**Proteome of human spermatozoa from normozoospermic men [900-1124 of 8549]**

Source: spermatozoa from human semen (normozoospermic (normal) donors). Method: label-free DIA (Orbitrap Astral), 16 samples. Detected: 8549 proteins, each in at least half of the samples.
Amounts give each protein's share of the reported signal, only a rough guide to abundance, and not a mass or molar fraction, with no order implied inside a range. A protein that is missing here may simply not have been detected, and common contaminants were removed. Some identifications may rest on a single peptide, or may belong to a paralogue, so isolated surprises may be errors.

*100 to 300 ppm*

| gene | protein id | name |
| --- | --- | --- |
| ABHD14B | Q96IU4 | Putative protein-lysine deacylase ABHD14B |
| ACP1 | P24666 | Low molecular weight phosphotyrosine protein phosphatase |
| ACTR3 | P61158 | Actin-related protein 3 |
| ADAM29 | Q9UKF5 | Disintegrin and metalloproteinase domain-containing protein 29 |
| AGL | P35573 | Glycogen debranching enzyme |
| AGR3 | Q8TD06 | Anterior gradient protein 3 |
| AHCYL1 | O43865 | S-adenosylhomocysteine hydrolase-like protein 1 |
| AHSA1 | O95433 | Activator of 90 kDa heat shock protein ATPase homolog 1 |
| ALG1 | Q9BT22 | Chitobiosyldiphosphodolichol beta-mannosyltransferase |
| ALOX15B | O15296 | Polyunsaturated fatty acid lipoxygenase ALOX15B |
| AP1B1 | Q10567 | AP-1 complex subunit beta-1 |
| AP1G1 | O43747 | AP-1 complex subunit gamma-1 |
| AP2A1 | O95782 | AP-2 complex subunit alpha-1 |
| APEH | P13798 | Acylamino-acid-releasing enzyme |
| AQP7 | O14520 | Aquaporin-7 |
| ARF6 | P62330 | ADP-ribosylation factor 6 |
| ARL8A | Q96BM9 | ADP-ribosylation factor-like protein 8A |
| ARMC6 | Q6NXE6 | Armadillo repeat-containing protein 6 |
| ARMC8 | Q8IUR7 | Armadillo repeat-containing protein 8 |
| ARPC2 | O15144 | Actin-related protein 2/3 complex subunit 2 |
| ARRDC5 | A6NEK1 | Arrestin domain-containing protein 5 |
| ARSA | P15289 | Arylsulfatase A |
| ARSB | P15848 | Arylsulfatase B |
| ATIC | P31939 | Bifunctional purine biosynthesis protein ATIC |
| ATL3 | Q6DD88 | Atlastin-3 |
| ATP5MF | P56134 | ATP synthase F(0) complex subunit f, mitochondrial |
| ATP5MJ | P56378 | ATP synthase F(0) complex subunit j, mitochondrial |
| ATP6V1B2 | P21281 | V-type proton ATPase subunit B, brain isoform |
| ATP6V1E2 | Q96A05 | V-type proton ATPase subunit E 2 |
| BLVRA | P53004 | Biliverdin reductase A |
| BZW1 | Q7L1Q6 | eIF5-mimic protein 2 |
| C17orf75 | Q9HAS0 | Protein Njmu-R1 |
| C19orf18 | Q8NEA5 | Uncharacterized protein C19orf18 |
| C1orf202 | A0A1W2PPE3 | Uncharacterized protein C1orf202 |
| CA2 | P00918 | Carbonic anhydrase 2 |
| CAP1 | Q01518 | Adenylyl cyclase-associated protein 1 |
| CARS1 | P49589 | Cysteine--tRNA ligase, cytoplasmic |
| CAST | P20810 | Calpastatin |
| CATIP | Q7Z7H3 | Ciliogenesis-associated TTC17-interacting protein |
| CCDC188 | H7C350 | Coiled-coil domain-containing protein 188 |
| CD9 | P21926 | CD9 antigen |
| CEP104 | O60308 | Centrosomal protein of 104 kDa |
| CFAP58 | Q5T655 | Cilia- and flagella-associated protein 58 |
| CHID1 | Q9BWS9 | Chitinase domain-containing protein 1 |
| CMBL | Q96DG6 | Carboxymethylenebutenolidase homolog |
| CMPK1 | P30085 | UMP-CMP kinase |
| COASY | Q13057 | Bifunctional coenzyme A synthase |
| COL18A1 | P39060 | Collagen alpha-1(XVIII) chain |
| COPB2 | P35606 | Coatomer subunit beta' |
| COPG1 | Q9Y678 | Coatomer subunit gamma-1 |
| COPZ1 | P61923 | Coatomer subunit zeta-1 |
| COX20 | Q5RI15 | Cytochrome c oxidase assembly protein COX20, mitochondrial |
| CPE | P16870 | Carboxypeptidase E |
| CRYL1 | Q9Y2S2 | Lambda-crystallin homolog |
| CRYM | Q14894 | Ketimine reductase mu-crystallin |
| CSNK1G3 | Q9Y6M4 | Casein kinase I isoform gamma-3 |
| CYB5B | O43169 | Cytochrome b5 type B |
| CYLC1 | P35663 | Cylicin-1 |
| DARS2 | Q6PI48 | Aspartate--tRNA ligase, mitochondrial |
| DDT | P30046 | D-dopachrome decarboxylase |
| DDX3X | O00571 | ATP-dependent RNA helicase DDX3X |
| DNAH3 | Q8TD57 | Dynein axonemal heavy chain 3 |
| DNAJA3 | Q96EY1 | DnaJ homolog subfamily A member 3, mitochondrial |
| DNM2 | P50570 | Dynamin-2 |
| DRICH1 | Q6PGQ1 | Aspartate-rich protein 1 |
| DYDC1 | Q8WWB3 | DPY30 domain-containing protein 1 |
| DYNLRB2 | Q8TF09 | Dynein light chain roadblock-type 2 |
| ECH1 | Q13011 | Delta(3,5)-Delta(2,4)-dienoyl-CoA isomerase, mitochondrial |
| ECM1 | Q16610 | Extracellular matrix protein 1 |
| EFCAB3 | Q8N7B9 | EF-hand calcium-binding domain-containing protein 3 |
| EIF2S1 | P05198 | Eukaryotic translation initiation factor 2 subunit 1 |
| EIF2S3 | P41091 | Eukaryotic translation initiation factor 2 subunit 3 |
| EIF3A | Q14152 | Eukaryotic translation initiation factor 3 subunit A |
| EIF3B | P55884 | Eukaryotic translation initiation factor 3 subunit B |
| EIF3K | Q9UBQ5 | Eukaryotic translation initiation factor 3 subunit K |
| EIF3L | Q9Y262 | Eukaryotic translation initiation factor 3 subunit L |
| EIF3M | Q7L2H7 | Eukaryotic translation initiation factor 3 subunit M |
| ELAPOR1 | Q6UXG2 | Endosome/lysosome-associated apoptosis and autophagy regulator 1 |
| EPHX1 | P07099 | Epoxide hydrolase 1 |
| ERGIC2 | Q96RQ1 | Endoplasmic reticulum-Golgi intermediate compartment protein 2 |
| ERO1B | Q86YB8 | ERO1-like protein beta |
| ERP29 | P30040 | Endoplasmic reticulum resident protein 29 |
| FABP5 | Q01469 | Fatty acid-binding protein 5 |
| FAM170A | A1A519 | Protein FAM170A |
| FTMT | Q8N4E7 | Ferritin, mitochondrial |
| FUCA1 | P04066 | Tissue alpha-L-fucosidase |
| GAA | P10253 | Lysosomal alpha-glucosidase |
| GAS8 | O95995 | Dynein regulatory complex subunit 4 |
| GDI1 | P31150 | Rab GDP dissociation inhibitor alpha |
| GET4 | Q7L5D6 | Golgi to ER traffic protein 4 homolog |
| GGNBP2 | Q9H3C7 | Gametogenetin-binding protein 2 |
| GGT1 | P19440 | Glutathione hydrolase 1 proenzyme |
| GLIPR1L2 | Q4G1C9 | GLIPR1-like protein 2 |
| GNAS | Q5JWF2 | Guanine nucleotide-binding protein G(s) subunit alpha isoforms XLas |
| GNPAT | O15228 | Dihydroxyacetone phosphate acyltransferase |
| GSPT1 | P15170 | Eukaryotic peptide chain release factor GTP-binding subunit ERF3A |
| GSR | P00390 | Glutathione reductase, mitochondrial |
| HACL1 | Q9UJ83 | 2-hydroxyacyl-CoA lyase 1 |
| HDAC11 | Q96DB2 | Histone deacetylase 11 |
| HDX | Q7Z353 | Highly divergent homeobox |
| HEXA | P06865 | Beta-hexosaminidase subunit alpha |
| HIGD1A | Q9Y241 | HIG1 domain family member 1A, mitochondrial |
| HINT1 | P49773 | Adenosine 5'-monophosphoramidase HINT1 |
| HSP90AA4P | Q58FG1 | Putative heat shock protein HSP 90-alpha A4 |
| HUWE1 | Q7Z6Z7 | E3 ubiquitin-protein ligase HUWE1 |
| HYDIN | Q4G0P3 | Hydrocephalus-inducing protein homolog |
| IDH3G | P51553 | Isocitrate dehydrogenase [NAD] subunit gamma, mitochondrial |
| ITM2B | Q9Y287 | Integral membrane protein 2B |
| IZUMO1 | Q8IYV9 | Izumo sperm-egg fusion protein 1 |
| KMT2D | O14686 | Histone-lysine N-methyltransferase 2D |
| KPNA4 | O00629 | Importin subunit alpha-3 |
| KPNA5 | O15131 | Importin subunit alpha-6 |
| KRT19 | P08727 | Keratin, type I cytoskeletal 19 |
| LAMB2 | P55268 | Laminin subunit beta-2 |
| LETM1 | O95202 | Mitochondrial proton/calcium exchanger protein |
| LRRC23 | Q53EV4 | Leucine-rich repeat-containing protein 23 |
| LTA4H | P09960 | Leukotriene A-4 hydrolase |
| LYPD4 | Q6UWN0 | Ly6/PLAUR domain-containing protein 4 |
| LYPLAL1 | Q5VWZ2 | Lysophospholipase-like protein 1 |
| MGST2 | Q99735 | Microsomal glutathione S-transferase 2 |
| MT-ATP8 | P03928 | ATP synthase F(0) complex subunit 8 |
| MT-CO1 | P00395 | Cytochrome c oxidase subunit 1 |
| MUC6 | Q6W4X9 | Mucin-6 |
| MVD | P53602 | Diphosphomevalonate decarboxylase |
| NAT1 | P18440 | Arylamine N-acetyltransferase 1 |
| NDC1 | Q9BTX1 | Nucleoporin NDC1 |
| NDUFAB1 | O14561 | Acyl carrier protein, mitochondrial |
| NDUFB1 | O75438 | NADH dehydrogenase [ubiquinone] 1 beta subcomplex subunit 1 |
| NDUFB5 | O43674 | NADH dehydrogenase [ubiquinone] 1 beta subcomplex subunit 5, mitochondrial |
| NDUFS7 | O75251 | NADH dehydrogenase [ubiquinone] iron-sulfur protein 7, mitochondrial |
| NLRP13 | Q86W25 | NACHT, LRR and PYD domains-containing protein 13 |
| NME2 | P22392 | Nucleoside diphosphate kinase B |
| NT5C2 | P49902 | Cytosolic purine 5'-nucleotidase |
| NTMT1 | Q9BV86 | N-terminal Xaa-Pro-Lys N-methyltransferase 1 |
| NUBP2 | Q9Y5Y2 | Cytosolic Fe-S cluster assembly factor NUBP2 |
| OTUB1 | Q96FW1 | Ubiquitin thioesterase OTUB1 |
| PABPC1 | P11940 | Polyadenylate-binding protein 1 |
| PCMT1 | P22061 | Protein-L-isoaspartate(D-aspartate) O-methyltransferase |
| PCNT | O95613 | Pericentrin |
| PDXK | O00764 | Pyridoxal kinase |
| PEBP1 | P30086 | Phosphatidylethanolamine-binding protein 1 |
| PELO | Q9BRX2 | Protein pelota homolog |
| PFKFB4 | Q16877 | 6-phosphofructo-2-kinase/fructose-2,6-bisphosphatase 4 |
| PFKL | P17858 | ATP-dependent 6-phosphofructokinase, liver type |
| PGAM2 | P15259 | Phosphoglycerate mutase 2 |
| PGRMC1 | O00264 | Membrane-associated progesterone receptor component 1 |
| PIGBOS1 | A0A0B4J2F0 | Protein PIGBOS1 |
| PIP4K2C | Q8TBX8 | Phosphatidylinositol 5-phosphate 4-kinase type-2 gamma |
| PMM2 | O15305 | Phosphomannomutase 2 |
| PPM1A | P35813 | Protein phosphatase 1A |
| PPME1 | Q9Y570 | Protein phosphatase methylesterase 1 |
| PPP1CB | P62140 | Serine/threonine-protein phosphatase PP1-beta catalytic subunit |
| PPP2R1B | P30154 | Serine/threonine-protein phosphatase 2A 65 kDa regulatory subunit A beta isoform |
| PRSS50 | Q9UI38 | Probable threonine protease PRSS50 |
| PRSS55 | Q6UWB4 | Serine protease 55 |
| PRSS8 | Q16651 | Prostasin |
| PSCA | O43653 | Prostate stem cell antigen |
| QRICH2 | Q9H0J4 | Glutamine-rich protein 2 |
| RAB18 | Q9NP72 | Ras-related protein Rab-18 |
| RAB27A | P51159 | Ras-related protein Rab-27A |
| RABAC1 | Q9UI14 | Prenylated Rab acceptor protein 1 |
| RABGGTA | Q92696 | Geranylgeranyl transferase type-2 subunit alpha |
| RAD23B | P54727 | UV excision repair protein RAD23 homolog B |
| RANBP1 | P43487 | Ran-specific GTPase-activating protein |
| RAP1B | P61224 | Ras-related protein Rap-1b |
| RER1 | O15258 | Protein RER1 |
| RPL11 | P62913 | Large ribosomal subunit protein uL5 |
| RPL14 | P50914 | Large ribosomal subunit protein eL14 |
| RPL15 | P61313 | Large ribosomal subunit protein eL15 |
| RPL27A | P46776 | Large ribosomal subunit protein uL15 |
| RPS11 | P62280 | Small ribosomal subunit protein uS17 |
| RPS14 | P62263 | Small ribosomal subunit protein uS11 |
| RPS25 | P62851 | Small ribosomal subunit protein eS25 |
| RPS6KA3 | P51812 | Ribosomal protein S6 kinase alpha-3 |
| RSPH14 | Q9UHP6 | Radial spoke head 14 homolog |
| SARS1 | P49591 | Serine--tRNA ligase, cytoplasmic |
| SBDS | Q9Y3A5 | Ribosome maturation protein SBDS |
| SDHD | O14521 | Succinate dehydrogenase [ubiquinone] cytochrome b small subunit, mitochondrial |
| SEC61A1 | P61619 | Protein transport protein Sec61 subunit alpha isoform 1 |
| SHTN1 | A0MZ66 | Shootin-1 |
| SKP1 | P63208 | S-phase kinase-associated protein 1 |
| SLC16A1 | P53985 | Monocarboxylate transporter 1 |
| SLC25A20 | O43772 | Mitochondrial carnitine/acylcarnitine carrier protein |
| SLC25A24 | Q6NUK1 | Mitochondrial adenyl nucleotide antiporter SLC25A24 |
| SLC25A6 | P12236 | ADP/ATP translocase 3 |
| SLFNL1 | Q499Z3 | Schlafen-like protein 1 |
| SOD1 | P00441 | Superoxide dismutase [Cu-Zn] |
| SPATA31D3 | P0C874 | Spermatogenesis-associated protein 31D3 |
| SPATA31F3 | A6NFA0 | Protein SPATA31F3 |
| SPMIP1 | A0A1B0GUX0 | Protein SPMIP1 |
| SPMIP7 | A4D263 | Protein SPMIP7 |
| SPPL2B | Q8TCT7 | Signal peptide peptidase-like 2B |
| SRSF11 | Q05519 | Serine/arginine-rich splicing factor 11 |
| SSR1 | P43307 | Translocon-associated protein subunit alpha |
| SSR4 | P51571 | Translocon-associated protein subunit delta |
| STAT1 | P42224 | Signal transducer and activator of transcription 1-alpha/beta |
| STK26 | Q9P289 | Serine/threonine-protein kinase 26 |
| STT3B | Q8TCJ2 | Dolichyl-diphosphooligosaccharide--protein glycosyltransferase subunit STT3B |
| STXBP2 | Q15833 | Syntaxin-binding protein 2 |
| SUGT1 | Q9Y2Z0 | Protein SGT1 homolog |
| SUN5 | Q8TC36 | SUN domain-containing protein 5 |
| SURF4 | O15260 | Surfeit locus protein 4 |
| TCTE1 | Q5JU00 | Dynein regulatory complex subunit 5 |
| TEX44 | Q53QW1 | Testis-expressed protein 44 |
| THTPA | Q9BU02 | Thiamine-triphosphatase |
| TM9SF3 | Q9HD45 | Transmembrane 9 superfamily member 3 |
| TM9SF4 | Q92544 | Transmembrane 9 superfamily member 4 |
| TMED5 | Q9Y3A6 | Transmembrane emp24 domain-containing protein 5 |
| TMEM191C | A6NGB0 | Transmembrane protein 191C |
| TMEM258 | P61165 | Dolichyl-diphosphooligosaccharide--protein glycosyltransferase subunit TMEM258 |
| TMEM97 | Q5BJF2 | Sigma intracellular receptor 2 |
| TRIM69 | Q86WT6 | E3 ubiquitin-protein ligase TRIM69 |
| TUFT1 | Q9NNX1 | Tuftelin |
| TXNRD2 | Q9NNW7 | Thioredoxin reductase 2, mitochondrial |
| UBE2N | P61088 | Ubiquitin-conjugating enzyme E2 N |
| UBE4A | Q14139 | Ubiquitin conjugation factor E4 A |
| UGDH | O60701 | UDP-glucose 6-dehydrogenase |
| UGGT1 | Q9NYU2 | UDP-glucose:glycoprotein glucosyltransferase 1 |
| USP4 | Q13107 | Ubiquitin carboxyl-terminal hydrolase 4 |
| USP7 | Q93009 | Ubiquitin carboxyl-terminal hydrolase 7 |
| VAMP3 | Q15836 | Vesicle-associated membrane protein 3 |
| VPS13A | Q96RL7 | Intermembrane lipid transfer protein VPS13A |
| WBP2NL | Q6ICG8 | Postacrosomal sheath WW domain-binding protein |
| XPO1 | O14980 | Exportin-1 |
| XPOT | O43592 | Exportin-T |